Putative complexin-1 (cpx-1) in Caenorhabditis elegans [Q9GUM7]

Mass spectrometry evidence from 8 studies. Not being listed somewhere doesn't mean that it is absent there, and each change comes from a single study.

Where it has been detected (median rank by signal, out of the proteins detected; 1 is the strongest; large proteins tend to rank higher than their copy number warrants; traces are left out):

- whole organism	#2400 of 4800 (2 studies, 2400 to 2500)
- whole body	#2800 of 4900 (2 studies, 2300 to 3400)
- young adult	#3500 of 5400 (1 study)
- whole animal	#3800 of 6000 (1 study)

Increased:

- added Hsp17 vs no added chaperone — soluble fraction of lysate from non-synchronized hsp-17 deletion Caenorhabditis elegans heated at 37 °C — 1.6× (n=4)
- day 5 vs day 1 of adulthood, wild type — whole adult C. elegans worms — 1.6× (n=4)
- daf-2(e1370) vs wild type, both at day 15 of adulthood — whole adult C. elegans worms — 1.7× (n=4)

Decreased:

- cisplatin (300 ug/ml, 6 h) vs untreated, in sek-1 mutants — 1-day-old adult Caenorhabditis elegans sek-1 mutant worms — 1.4× (n=4)

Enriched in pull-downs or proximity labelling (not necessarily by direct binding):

- TurboID::PRG-1 pull-down vs TurboID::PIE-1 3'UTR control — TurboID proximity-labelling pull-downs from adult Caenorhabditis elegans — quantified only in PRG-1 bait (n=3)
- TurboID::NPP-14 pull-down vs TurboID::PIE-1 3'UTR control — TurboID proximity-labelling pull-downs from adult Caenorhabditis elegans — quantified only in NPP-14 bait (n=3)